== AABR07021465.2 (Elongation factor 1-alpha), Rattus norvegicus [A0A8I6ARY7] ==

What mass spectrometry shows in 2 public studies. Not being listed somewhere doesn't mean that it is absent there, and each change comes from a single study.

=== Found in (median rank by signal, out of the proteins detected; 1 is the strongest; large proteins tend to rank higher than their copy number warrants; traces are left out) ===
  bone marrow mesenchymal stromal cells	rank 2100 of 7300 (1 study)
  testis	rank 1900 of 5600 (1 study)
  kidney	rank 2000 of 5100 (1 study)
  skeletal muscle	rank 1900 of 3400 (1 study)
  lung	rank 2600 of 5100 (1 study)